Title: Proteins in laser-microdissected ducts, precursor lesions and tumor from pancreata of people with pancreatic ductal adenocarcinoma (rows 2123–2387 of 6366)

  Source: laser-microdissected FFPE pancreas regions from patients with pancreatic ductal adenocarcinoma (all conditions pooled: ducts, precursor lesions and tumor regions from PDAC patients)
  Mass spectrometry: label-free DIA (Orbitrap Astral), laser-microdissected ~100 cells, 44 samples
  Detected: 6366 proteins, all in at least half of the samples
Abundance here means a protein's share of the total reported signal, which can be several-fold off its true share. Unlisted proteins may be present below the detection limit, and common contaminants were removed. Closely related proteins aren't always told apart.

  COG3 [Q96JB2]: 58 ppm, detected in 42 of 44
  CARS1 [P49589]: 58 ppm
  ELMOD2 [Q8IZ81]: 58 ppm
  NECTIN2 [Q92692]: 58 ppm
  PCF11 [O94913]: 58 ppm, detected in 43 of 44
  CERS2 [Q96G23]: 58 ppm
  BOP1 [Q14137]: 58 ppm
  RNMT [O43148]: 58 ppm, detected in 43 of 44
  SACM1L [Q9NTJ5]: 57 ppm
  PRPF3 [O43395]: 57 ppm
  GALK2 [Q01415]: 57 ppm, detected in 35 of 44
  CCS [O14618]: 57 ppm
  PSAT1 [Q9Y617]: 57 ppm, detected in 42 of 44
  CRYL1 [Q9Y2S2]: 57 ppm
  CIP2A [Q8TCG1]: 57 ppm, detected in 37 of 44
  DERA [Q9Y315]: 57 ppm
  EDC4 [Q6P2E9]: 57 ppm
  SPTLC1 [O15269]: 57 ppm
  MYO18A [Q92614]: 57 ppm, detected in 42 of 44
  TP53RK [Q96S44]: 57 ppm, detected in 43 of 44
  RDX [P35241]: 57 ppm, detected in 42 of 44
  SUN2 [Q9UH99]: 57 ppm
  UCHL5 [Q9Y5K5]: 57 ppm
  TINAGL1 [Q9GZM7]: 57 ppm, detected in 39 of 44
  FIP1L1 [Q6UN15]: 57 ppm
  PLEKHA5 [Q9HAU0]: 57 ppm
  SH3GLB2 [Q9NR46]: 57 ppm, detected in 42 of 44
  HSD17B8 [Q92506]: 57 ppm, detected in 40 of 44
  NUP210 [Q8TEM1]: 57 ppm, detected in 41 of 44
  PCNT [O95613]: 57 ppm
  AKR1C2 [P52895]: 56 ppm, detected in 33 of 44
  PCOLCE [Q15113]: 56 ppm, detected in 41 of 44
  WIPF2 [Q8TF74]: 56 ppm, detected in 43 of 44
  FARP1 [Q9Y4F1]: 56 ppm, detected in 43 of 44
  EOGT [Q5NDL2]: 56 ppm, detected in 35 of 44
  PLRG1 [O43660]: 56 ppm
  NCSTN [Q92542]: 56 ppm
  ADSL [P30566]: 56 ppm
  RPIA [P49247]: 56 ppm, detected in 38 of 44
  PKP4 [Q99569]: 56 ppm, detected in 43 of 44
  AGO2 [Q9UKV8]: 56 ppm, detected in 43 of 44
  FAM3B [P58499]: 56 ppm, detected in 22 of 44
  SLC25A4 [P12235]: 56 ppm, detected in 42 of 44
  POLR2B [P30876]: 56 ppm
  TAP2 [Q03519]: 56 ppm
  PHLDB2 [Q86SQ0]: 56 ppm, detected in 36 of 44
  PPP4C [P60510]: 56 ppm, detected in 43 of 44
  GLRX [P35754]: 56 ppm
  MRTO4 [Q9UKD2]: 56 ppm, detected in 43 of 44
  ITPRIPL2 [Q3MIP1]: 56 ppm, detected in 40 of 44
  CYTH2 [Q99418]: 56 ppm, detected in 43 of 44
  MLH1 [P40692]: 56 ppm, detected in 42 of 44
  OSGEP [Q9NPF4]: 56 ppm, detected in 43 of 44
  XPNPEP1 [Q9NQW7]: 56 ppm, detected in 43 of 44
  AHSG [P02765]: 56 ppm, detected in 41 of 44
  PDS5A [Q29RF7]: 56 ppm
  TRIOBP [Q9H2D6]: 56 ppm, detected in 43 of 44
  CA1 [P00915]: 56 ppm, detected in 37 of 44
  PYM1 [Q9BRP8]: 56 ppm
  GCA [P28676]: 55 ppm, detected in 43 of 44
  LIMD1 [Q9UGP4]: 55 ppm, detected in 40 of 44
  ERI3 [O43414]: 55 ppm, detected in 43 of 44
  SLC2A2 [P11168]: 55 ppm, detected in 39 of 44
  NEK7 [Q8TDX7]: 55 ppm
  DIS3 [Q9Y2L1]: 55 ppm
  PRXL2A [Q9BRX8]: 55 ppm, detected in 43 of 44
  TPP2 [P29144]: 55 ppm
  RFC2 [P35250]: 55 ppm
  BPGM [P07738]: 55 ppm, detected in 41 of 44
  H2AC4/H2AC25/H2AC6 [P04908]: 55 ppm, detected in 41 of 44
  NUP88 [Q99567]: 55 ppm
  ROCK1 [Q13464]: 55 ppm
  GSTM2 [P28161]: 55 ppm, detected in 39 of 44
  SLC25A12 [O75746]: 55 ppm, detected in 41 of 44
  ITPR2 [Q14571]: 55 ppm, detected in 43 of 44
  NUP214 [P35658]: 55 ppm
  PLEKHA7 [Q6IQ23]: 55 ppm, detected in 36 of 44
  SREK1 [Q8WXA9]: 55 ppm
  TBL1XR1 [Q9BZK7]: 55 ppm
  MRPL38 [Q96DV4]: 55 ppm
  NUMB [P49757]: 55 ppm, detected in 43 of 44
  ZNF512 [Q96ME7]: 55 ppm, detected in 41 of 44
  PCNP [Q8WW12]: 55 ppm
  COPS3 [Q9UNS2]: 55 ppm
  QKI [Q96PU8]: 55 ppm, detected in 39 of 44
  PTPN1 [P18031]: 55 ppm, detected in 42 of 44
  POLD1 [P28340]: 55 ppm, detected in 43 of 44
  NDUFB3 [O43676]: 55 ppm
  STAT6 [P42226]: 55 ppm, detected in 43 of 44
  EPDR1 [Q9UM22]: 55 ppm, detected in 43 of 44
  STRN [O43815]: 54 ppm
  ANK3 [Q12955]: 54 ppm, detected in 41 of 44
  INTS3 [Q68E01]: 54 ppm, detected in 43 of 44
  TOMM20 [Q15388]: 54 ppm
  THBS2 [P35442]: 54 ppm, detected in 29 of 44
  COPS6 [Q7L5N1]: 54 ppm
  ALG1 [Q9BT22]: 54 ppm, detected in 43 of 44
  SNAP29 [O95721]: 54 ppm
  CHMP1B [Q7LBR1]: 54 ppm
  RANGAP1 [P46060]: 54 ppm
  DDX27 [Q96GQ7]: 54 ppm
  AUH [Q13825]: 54 ppm, detected in 38 of 44
  BCKDHA [P12694]: 54 ppm, detected in 42 of 44
  WRNIP1 [Q96S55]: 54 ppm, detected in 42 of 44
  EXOC3 [O60645]: 54 ppm
  PTPN23 [Q9H3S7]: 54 ppm
  NEMF [O60524]: 54 ppm
  TCIRG1 [Q13488]: 54 ppm, detected in 42 of 44
  NPLOC4 [Q8TAT6]: 54 ppm
  ARFGAP1 [Q8N6T3]: 54 ppm
  COA3 [Q9Y2R0]: 54 ppm, detected in 42 of 44
  EPS15L1 [Q9UBC2]: 54 ppm
  ARHGAP32 [A7KAX9]: 54 ppm, detected in 42 of 44
  VAMP3 [Q15836]: 54 ppm, detected in 42 of 44
  EHMT2 [Q96KQ7]: 54 ppm, detected in 38 of 44
  PITRM1 [Q5JRX3]: 54 ppm, detected in 43 of 44
  IL18 [Q14116]: 54 ppm, detected in 42 of 44
  NBAS [A2RRP1]: 54 ppm
  FBLIM1 [Q8WUP2]: 54 ppm, detected in 42 of 44
  PIP4K2C [Q8TBX8]: 54 ppm, detected in 43 of 44
  PYCARD [Q9ULZ3]: 54 ppm, detected in 43 of 44
  NDUFS7 [O75251]: 54 ppm, detected in 42 of 44
  GDA [Q9Y2T3]: 53 ppm, detected in 34 of 44
  NDUFB2 [O95178]: 53 ppm, detected in 43 of 44
  OAS2 [P29728]: 53 ppm, detected in 42 of 44
  RUFY2 [Q8WXA3]: 53 ppm, detected in 41 of 44
  NCOA5 [Q9HCD5]: 53 ppm
  PRPSAP1 [Q14558]: 53 ppm
  NFKB1 [P19838]: 53 ppm
  INO80 [Q9ULG1]: 53 ppm, detected in 39 of 44
  HEBP2 [Q9Y5Z4]: 53 ppm, detected in 43 of 44
  TANGO2 [Q6ICL3]: 53 ppm, detected in 38 of 44
  XPOT [O43592]: 53 ppm
  DDX39A [O00148]: 53 ppm, detected in 41 of 44
  TRAPPC4 [Q9Y296]: 53 ppm
  UBLCP1 [Q8WVY7]: 53 ppm
  MRPL58 [Q14197]: 53 ppm, detected in 42 of 44
  CDH17 [Q12864]: 53 ppm, detected in 27 of 44
  LYPLAL1 [Q5VWZ2]: 53 ppm, detected in 43 of 44
  CPSF3 [Q9UKF6]: 53 ppm
  SPINT1 [O43278]: 53 ppm, detected in 38 of 44
  FAM83H [Q6ZRV2]: 53 ppm
  SERPINB5 [P36952]: 53 ppm, detected in 30 of 44
  GSDMA [Q96QA5]: 53 ppm, detected in 29 of 44
  TRAPPC1 [Q9Y5R8]: 53 ppm
  PAPOLA [P51003]: 53 ppm, detected in 42 of 44
  CEPT1 [Q9Y6K0]: 53 ppm, detected in 41 of 44
  MFAP1 [P55081]: 53 ppm, detected in 42 of 44
  HAGH [Q16775]: 53 ppm
  COX7C [P15954]: 53 ppm, detected in 40 of 44
  COG2 [Q14746]: 53 ppm, detected in 42 of 44
  KIAA2013 [Q8IYS2]: 53 ppm
  PCLAF [Q15004]: 53 ppm, detected in 30 of 44
  TMEM263 [Q8WUH6]: 53 ppm
  SDF4 [Q9BRK5]: 53 ppm
  AP2A2 [O94973]: 53 ppm
  ASCC2 [Q9H1I8]: 53 ppm, detected in 43 of 44
  HGS [O14964]: 53 ppm
  MFN2 [O95140]: 53 ppm, detected in 43 of 44
  ZEB1 [P37275]: 53 ppm, detected in 38 of 44
  G3BP2 [Q9UN86]: 53 ppm
  EPS8L3 [Q8TE67]: 53 ppm, detected in 25 of 44
  SEPHS2 [Q99611]: 53 ppm, detected in 38 of 44
  ZMPSTE24 [O75844]: 53 ppm
  A1BG [P04217]: 53 ppm, detected in 43 of 44
  ECPAS [Q5VYK3]: 53 ppm, detected in 43 of 44
  MGST1 [P10620]: 52 ppm, detected in 32 of 44
  NELFB [Q8WX92]: 52 ppm
  SMAP1 [Q8IYB5]: 52 ppm
  AAMDC [Q9H7C9]: 52 ppm
  ABCF3 [Q9NUQ8]: 52 ppm
  TRIM21 [P19474]: 52 ppm, detected in 43 of 44
  GALNT3 [Q14435]: 52 ppm, detected in 29 of 44
  ATP1B3 [P54709]: 52 ppm, detected in 39 of 44
  IDH3G [P51553]: 52 ppm
  FKBP11 [Q9NYL4]: 52 ppm
  ZC3H15 [Q8WU90]: 52 ppm
  UBXN6 [Q9BZV1]: 52 ppm
  FEN1 [P39748]: 52 ppm, detected in 43 of 44
  EIF2B4 [Q9UI10]: 52 ppm
  GLB1 [P16278]: 52 ppm, detected in 43 of 44
  HS1BP3 [Q53T59]: 52 ppm
  UTP18 [Q9Y5J1]: 52 ppm, detected in 42 of 44
  CDK11B [P21127]: 52 ppm
  NTPCR [Q9BSD7]: 52 ppm
  NCK2 [O43639]: 52 ppm, detected in 43 of 44
  CRAT [P43155]: 52 ppm, detected in 42 of 44
  RNASET2 [O00584]: 52 ppm, detected in 42 of 44
  MED4 [Q9NPJ6]: 52 ppm, detected in 32 of 44
  PCYT2 [Q99447]: 52 ppm
  MRPL37 [Q9BZE1]: 52 ppm
  ADPRS [Q9NX46]: 52 ppm
  CD74 [P04233]: 52 ppm, detected in 38 of 44
  VWA1 [Q6PCB0]: 52 ppm, detected in 41 of 44
  SLC25A20 [O43772]: 52 ppm
  ACACA [Q13085]: 52 ppm
  GLYR1 [Q49A26]: 52 ppm, detected in 43 of 44
  DNASE2 [O00115]: 52 ppm, detected in 42 of 44
  EPN1 [Q9Y6I3]: 52 ppm, detected in 42 of 44
  PPM1A [P35813]: 52 ppm
  PPT1 [P50897]: 52 ppm, detected in 43 of 44
  NUCB2 [P80303]: 52 ppm
  PPIL1 [Q9Y3C6]: 52 ppm, detected in 43 of 44
  RELA [Q04206]: 52 ppm
  EPS15 [P42566]: 52 ppm
  SELENOH [Q8IZQ5]: 52 ppm, detected in 42 of 44
  SORBS2 [O94875]: 52 ppm, detected in 37 of 44
  PXN [P49023]: 52 ppm
  PIKFYVE [Q9Y2I7]: 52 ppm, detected in 33 of 44
  UBXN4 [Q92575]: 52 ppm
  SUN1 [O94901]: 52 ppm
  RABGGTA [Q92696]: 52 ppm
  NDUFAF3 [Q9BU61]: 52 ppm, detected in 42 of 44
  CIB1 [Q99828]: 52 ppm, detected in 40 of 44
  IGKV2-30 [P06310]: 51 ppm, detected in 37 of 44
  CCDC137 [Q6PK04]: 51 ppm, detected in 37 of 44
  RPF2 [Q9H7B2]: 51 ppm
  ACOX1 [Q15067]: 51 ppm, detected in 43 of 44
  ARHGEF12 [Q9NZN5]: 51 ppm
  NDUFS8 [O00217]: 51 ppm, detected in 43 of 44
  LETM1 [O95202]: 51 ppm
  ARHGEF7 [Q14155]: 51 ppm
  PSMD10 [O75832]: 51 ppm
  P3H1 [Q32P28]: 51 ppm, detected in 38 of 44
  TNPO3 [Q9Y5L0]: 51 ppm, detected in 43 of 44
  MIEN1 [Q9BRT3]: 51 ppm, detected in 43 of 44
  NT5DC2 [Q9H857]: 51 ppm, detected in 39 of 44
  DDX18 [Q9NVP1]: 51 ppm
  SLFN5 [Q08AF3]: 51 ppm, detected in 43 of 44
  PTGFRN [Q9P2B2]: 51 ppm, detected in 42 of 44
  ABLIM1 [O14639]: 51 ppm, detected in 38 of 44
  LIMS1 [P48059]: 51 ppm, detected in 43 of 44
  GPX4 [P36969]: 51 ppm, detected in 41 of 44
  MRPS27 [Q92552]: 51 ppm, detected in 43 of 44
  CDC73 [Q6P1J9]: 51 ppm
  RDH10 [Q8IZV5]: 51 ppm, detected in 36 of 44
  COPS5 [Q92905]: 51 ppm
  NCBP2 [P52298]: 51 ppm, detected in 43 of 44
  PWP1 [Q13610]: 51 ppm, detected in 43 of 44
  DDX24 [Q9GZR7]: 51 ppm
  BAZ1B [Q9UIG0]: 51 ppm, detected in 43 of 44
  SIRPA [P78324]: 51 ppm, detected in 37 of 44
  MEPCE [Q7L2J0]: 51 ppm, detected in 40 of 44
  DNPH1 [O43598]: 51 ppm, detected in 39 of 44
  SRP72 [O76094]: 51 ppm
  RAVER1 [Q8IY67]: 50 ppm
  ITGA1 [P56199]: 50 ppm, detected in 43 of 44
  ZFR [Q96KR1]: 50 ppm, detected in 43 of 44
  TIPRL [O75663]: 50 ppm
  TRIP10 [Q15642]: 50 ppm
  PKN1 [Q16512]: 50 ppm, detected in 43 of 44
  FKBP8 [Q14318]: 50 ppm
  YY1 [P25490]: 50 ppm, detected in 43 of 44
  ATP5MK [Q96IX5]: 50 ppm, detected in 43 of 44
  PRPSAP2 [O60256]: 50 ppm
  PNPLA6 [Q8IY17]: 50 ppm
  RAB4A [P20338]: 50 ppm, detected in 43 of 44
  HMGB3 [O15347]: 50 ppm, detected in 42 of 44
  WASHC5 [Q12768]: 50 ppm
  ABR [Q12979]: 50 ppm
  GPAA1 [O43292]: 50 ppm, detected in 42 of 44
  EXOSC2 [Q13868]: 50 ppm
  MTX2 [O75431]: 50 ppm, detected in 43 of 44
  UNC45A [Q9H3U1]: 50 ppm
  PIGK [Q92643]: 50 ppm